Human cytomegalovirus Small capsomere-interacting protein (SCP)

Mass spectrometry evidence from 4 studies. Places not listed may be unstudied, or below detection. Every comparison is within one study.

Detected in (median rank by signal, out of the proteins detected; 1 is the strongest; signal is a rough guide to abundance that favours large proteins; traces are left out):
HFFF-TERT fibroblasts (Homo sapiens with Human betaherpesvirus 5)  rank 1900 of 7800 (1 study)
fibroblasts (Homo sapiens with human cytomegalovirus)  rank 2400 of 6600 (1 study)

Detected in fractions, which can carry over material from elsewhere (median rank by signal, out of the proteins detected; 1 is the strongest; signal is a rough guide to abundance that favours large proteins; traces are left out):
virions (Human betaherpesvirus 5 with Homo sapiens)  rank 57 of 2300 (2 studies, 15 to 99)